# Protein abundance in female (XX) mouse embryonic stem cells (1 to 220 of 4623)

These are female mouse embryonic stem cells of the 1.8 XX line. At this stage, before X inactivation, both X chromosomes are active. The cells were grown without feeders on gelatin in serum-containing medium with leukaemia inhibitory factor, then lysed whole for label-free proteomics.

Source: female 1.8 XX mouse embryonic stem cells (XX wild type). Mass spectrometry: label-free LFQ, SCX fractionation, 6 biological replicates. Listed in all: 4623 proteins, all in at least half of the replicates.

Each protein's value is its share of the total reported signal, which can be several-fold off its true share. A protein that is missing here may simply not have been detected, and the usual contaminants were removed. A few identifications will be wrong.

| rank | gene | accession | abundance (%) |
| --- | --- | --- | --- |
| 1 | Gapdh | P16858 | 3.4 |
| 2 | Eef1a1 | P10126 | 2.3 |
| 3 | H2bc12/H2bc4/H2bc9/… | Q8CGP1 | 2 |
| 4 | Hsp90aa1 | P07901 | 1.8 |
| 5 | Hspa8 | P63017 | 1.7 |
| 6 | Eno1 | P17182 | 1.6 |
| 7 | Hist1h2ap/Hist1h2ao/Hist1h2an/… | C0HKE9 | 1.6 |
| 8 | H4c1 | P62806 | 1.5 |
| 9 | Actg1 | P63260 | 1.4 |
| 10 | Tuba1b | P05213 | 1 |
| 11 | Hsp90ab1 | P11499 | 1 |
| 12 | Ncl | P09405 | 1 |
| 13 | Tubb4b | P68372 | 0.93 |
| 14 | Eef2 | P58252 | 0.91 |
| 15 | Pkm | P52480 | 0.9 |
| 16 | Hspd1 | P63038 | 0.83 |
| 17 | Ppia | P17742 | 0.77 |
| 18 | Pgk1 | P09411 | 0.64 |
| 19 | Npm1 | Q61937 | 0.63 |
| 20 | Slc25a5 | P51881 | 0.59 |
| 21 | Trim28 | Q62318 | 0.59 |
| 22 | Rps27a | P62983 | 0.56 |
| 23 | Cfl1 | P18760 | 0.54 |
| 24 | Rps7 | P62082 | 0.5 |
| 25 | Tubb5 | P99024 | 0.49 |
| 26 | Rps2 | P25444 | 0.47 |
| 27 | Atp5f1b | P56480 | 0.47 |
| 28 | Ldha | P06151 | 0.46 |
| 29 | Rplp2 | P99027 | 0.42 |
| 30 | Prdx1 | P35700 | 0.41 |
| 31 | Cse1l | Q9ERK4 | 0.4 |
| 32 | Mdh2 | P08249 | 0.39 |
| 33 | Fkbp4 | P30416 | 0.39 |
| 34 | Rpl7 | P14148 | 0.39 |
| 35 | Rps3 | P62908 | 0.38 |
| 36 | Eif4a1 | P60843 | 0.38 |
| 37 | Vcp | Q01853 | 0.36 |
| 38 | Hspa4 | Q61316 | 0.35 |
| 39 | Nasp | Q99MD9 | 0.35 |
| 40 | Ipo5 | Q8BKC5 | 0.34 |
| 41 | Ywhae | P62259 | 0.34 |
| 42 | Rps4x | P62702 | 0.34 |
| 43 | Aldoa | P05064 | 0.34 |
| 44 | Tpi1 | P17751 | 0.33 |
| 45 | Nme2 | Q01768 | 0.32 |
| 46 | Rpl6 | P47911 | 0.31 |
| 47 | Rplp0 | P14869 | 0.31 |
| 48 | Rpsa | P14206 | 0.31 |
| 49 | Rpl7a | P12970 | 0.3 |
| 50 | Uba1 | Q02053 | 0.3 |
| 51 | Rpl4 | Q9D8E6 | 0.3 |
| 52 | Atp5f1a | Q03265 | 0.3 |
| 53 | Cct8 | P42932 | 0.29 |
| 54 | Eef1g | Q9D8N0 | 0.29 |
| 55 | Rpl3 | P27659 | 0.29 |
| 56 | Ckb | Q04447 | 0.28 |
| 57 | H3c2 | P84228 | 0.28 |
| 58 | Kpnb1 | P70168 | 0.28 |
| 59 | Ran/Rasl2-9 | P62827 | 0.28 |
| 60 | Pcbp1 | P60335 | 0.28 |
| 61 | Hnrnpk | P61979 | 0.27 |
| 62 | Flna | Q8BTM8 | 0.27 |
| 63 | Cct2 | P80314 | 0.27 |
| 64 | Cct5 | P80316 | 0.27 |
| 65 | Hspa5 | P20029 | 0.26 |
| 66 | Hnrnpu | Q8VEK3 | 0.25 |
| 67 | Hspa9 | P38647 | 0.25 |
| 68 | Pabpc1 | P29341 | 0.24 |
| 69 | Pgam1 | Q9DBJ1 | 0.24 |
| 70 | Hsp90b1 | P08113 | 0.24 |
| 71 | Paics | Q9DCL9 | 0.24 |
| 72 | Actn4 | P57780 | 0.24 |
| 73 | Ddx5 | Q61656 | 0.24 |
| 74 | Hspe1 | Q64433 | 0.23 |
| 75 | Mif | P34884 | 0.23 |
| 76 | Rps8 | P62242 | 0.23 |
| 77 | Rack1 | P68040 | 0.23 |
| 78 | Gdi2 | Q61598 | 0.22 |
| 79 | Cct6a | P80317 | 0.22 |
| 80 | Eef1d | P57776 | 0.22 |
| 81 | Ptma | P26350 | 0.22 |
| 82 | Rps3a | P97351 | 0.22 |
| 83 | Rpl15 | Q9CZM2 | 0.21 |
| 84 | Tkt | P40142 | 0.21 |
| 85 | Eef1b | O70251 | 0.2 |
| 86 | Psat1 | Q99K85 | 0.2 |
| 87 | Cct3 | P80318 | 0.2 |
| 88 | H1-5 | P43276 | 0.2 |
| 89 | Pdia3 | P27773 | 0.2 |
| 90 | Tcp1 | P11983 | 0.2 |
| 91 | Cct4 | P80315 | 0.2 |
| 92 | Rplp1 | P47955 | 0.19 |
| 93 | Ywhaz | P63101 | 0.19 |
| 94 | Ddx21 | Q9JIK5 | 0.19 |
| 95 | Rpl23a | P62751 | 0.19 |
| 96 | Eif5a | P63242 | 0.19 |
| 97 | Prdx2 | Q61171 | 0.19 |
| 98 | Igf2bp1 | O88477 | 0.19 |
| 99 | Asns | Q61024 | 0.19 |
| 100 | Aars1 | Q8BGQ7 | 0.19 |
| 101 | Pa2g4 | P50580 | 0.19 |
| 102 | Akap12 | Q9WTQ5 | 0.19 |
| 103 | Pfn1 | P62962 | 0.19 |
| 104 | H1-3 | P43277 | 0.18 |
| 105 | Vdac1 | Q60932 | 0.18 |
| 106 | Naca | P70670 | 0.18 |
| 107 | Rpl5 | P47962 | 0.18 |
| 108 | Fasn | P19096 | 0.18 |
| 109 | Rpl22 | P67984 | 0.18 |
| 110 | Rps6 | P62754 | 0.18 |
| 111 | Rps25 | P62852 | 0.18 |
| 112 | Rpl13 | P47963 | 0.18 |
| 113 | Kpna2 | P52293 | 0.18 |
| 114 | Tmsb10 | Q6ZWY8 | 0.17 |
| 115 | Mybbp1a | Q7TPV4 | 0.17 |
| 116 | Sod1 | P08228 | 0.17 |
| 117 | Cct7 | P80313 | 0.17 |
| 118 | Xpc | P51612 | 0.17 |
| 119 | Rps18 | P62270 | 0.17 |
| 120 | Ppa1 | Q9D819 | 0.16 |
| 121 | Rps9 | Q6ZWN5 | 0.16 |
| 122 | H1-4 | P43274 | 0.16 |
| 123 | Rpl24 | Q8BP67 | 0.16 |
| 124 | H1-1 | P43275 | 0.16 |
| 125 | Hnrnpa2b1 | O88569 | 0.16 |
| 126 | Lmnb1 | P14733 | 0.15 |
| 127 | Rpl12 | P35979 | 0.15 |
| 128 | Vim | P20152 | 0.15 |
| 129 | Cndp2 | Q9D1A2 | 0.15 |
| 130 | Rpl18 | P35980 | 0.15 |
| 131 | Rpl23 | P62830 | 0.15 |
| 132 | Nap1l1 | P28656 | 0.15 |
| 133 | Myh9 | Q8VDD5 | 0.15 |
| 134 | Usp5 | P56399 | 0.15 |
| 135 | Rps10 | P63325 | 0.15 |
| 136 | Lap3 | Q9CPY7 | 0.15 |
| 137 | Eprs1 | Q8CGC7 | 0.15 |
| 138 | Rps13 | P62301 | 0.15 |
| 139 | Rpl11 | Q9CXW4 | 0.14 |
| 140 | Rpl31 | P62900 | 0.14 |
| 141 | Top2a | Q01320 | 0.14 |
| 142 | Hnrnpa3 | Q8BG05 | 0.14 |
| 143 | Glrx3 | Q9CQM9 | 0.14 |
| 144 | Rps14 | P62264 | 0.14 |
| 145 | Rps19 | Q9CZX8 | 0.14 |
| 146 | Atic | Q9CWJ9 | 0.14 |
| 147 | Rpl27a | P14115 | 0.14 |
| 148 | Msh6 | P54276 | 0.14 |
| 149 | Stip1 | Q60864 | 0.14 |
| 150 | Hnrnpm | Q9D0E1 | 0.14 |
| 151 | Calm3/Calm2/Calm1/… | P0DP28 | 0.14 |
| 152 | Hsph1 | Q61699 | 0.14 |
| 153 | Ahcy | P50247 | 0.13 |
| 154 | Ddx3x/D1Pas1 | Q62167 | 0.13 |
| 155 | Pcbp2 | Q61990 | 0.13 |
| 156 | Mcm3 | P25206 | 0.13 |
| 157 | Rps16 | P14131 | 0.13 |
| 158 | Rps12 | P63323 | 0.13 |
| 159 | Prdx6 | O08709 | 0.13 |
| 160 | Gart | Q64737 | 0.13 |
| 161 | Eif2s3x/Eif2s3y | Q9Z0N1 | 0.13 |
| 162 | Actc1/Actg2/Acta1/… | P68033 | 0.13 |
| 163 | Phgdh | Q61753 | 0.13 |
| 164 | Cacybp | Q9CXW3 | 0.13 |
| 165 | Hnrnpd | Q60668 | 0.13 |
| 166 | Rpl17 | Q9CPR4 | 0.13 |
| 167 | Rpl10a | P53026 | 0.13 |
| 168 | Hnrnpl | Q8R081 | 0.12 |
| 169 | Rps11 | P62281 | 0.12 |
| 170 | Rpl14 | Q9CR57 | 0.12 |
| 171 | Cltc | Q68FD5 | 0.12 |
| 172 | Phb1 | P67778 | 0.12 |
| 173 | Set | Q9EQU5 | 0.12 |
| 174 | L1td1 | Q587J6 | 0.12 |
| 175 | Lars1 | Q8BMJ2 | 0.12 |
| 176 | Strap | Q9Z1Z2 | 0.12 |
| 177 | Parp1 | P11103 | 0.12 |
| 178 | Canx | P35564 | 0.11 |
| 179 | Iars1 | Q8BU30 | 0.11 |
| 180 | Rpl13a | P19253 | 0.11 |
| 181 | Msh2 | P43247 | 0.11 |
| 182 | Hnrnpc | Q9Z204 | 0.11 |
| 183 | Calr | P14211 | 0.11 |
| 184 | Rpl27 | P61358 | 0.11 |
| 185 | Rps24 | P62849 | 0.11 |
| 186 | Ppp2r1a | Q76MZ3 | 0.11 |
| 187 | Ptbp1 | P17225 | 0.11 |
| 188 | Gpi | P06745 | 0.11 |
| 189 | Ppid | Q9CR16 | 0.11 |
| 190 | Rpl8 | P62918 | 0.11 |
| 191 | Rpl21 | O09167 | 0.1 |
| 192 | Rpl32 | P62911 | 0.1 |
| 193 | Matr3 | Q8K310 | 0.1 |
| 194 | Mcm5 | P49718 | 0.1 |
| 195 | Dstn | Q9R0P5 | 0.1 |
| 196 | Hnrnpa1 | P49312 | 0.1 |
| 197 | Pcna | P17918 | 0.1 |
| 198 | Eif2s2 | Q99L45 | 0.1 |
| 199 | Hnrnpf | Q9Z2X1 | 0.1 |
| 200 | Dync1h1 | Q9JHU4 | 0.1 |
| 201 | Hnrnpab | Q99020 | 0.098 |
| 202 | Tubb2b | Q9CWF2 | 0.097 |
| 203 | Aldh2 | P47738 | 0.097 |
| 204 | Mthfd1 | Q922D8 | 0.097 |
| 205 | Rpl9 | P51410 | 0.097 |
| 206 | Dhx9 | O70133 | 0.096 |
| 207 | Caprin1 | Q60865 | 0.096 |
| 208 | Flnb | Q80X90 | 0.095 |
| 209 | Rpl30 | P62889 | 0.095 |
| 210 | Park7 | Q99LX0 | 0.095 |
| 211 | Rps15a | P62245 | 0.094 |
| 212 | Rars1 | Q9D0I9 | 0.093 |
| 213 | Shmt2 | Q9CZN7 | 0.093 |
| 214 | Hprt1 | P00493 | 0.093 |
| 215 | Ass1 | P16460 | 0.092 |
| 216 | Tpm3-rs7 | D3Z2H9 | 0.092 |
| 217 | Hspb1 | P14602 | 0.092 |
| 218 | Akr1b1 | P45376 | 0.092 |
| 219 | Rbbp4 | Q60972 | 0.091 |
| 220 | Ptges3 | Q9R0Q7 | 0.091 |

The most abundant proteins are glycolytic enzymes, chaperones, translation elongation factors, histones, tubulins and ribosomal proteins, as expected for rapidly dividing cells. Trim28, a corepressor with key roles in stem cells, and the histone chaperone Nasp also rank high. Values are each protein's share of the total measured signal, not absolute amounts. The six replicates are three repeats from each of two clones.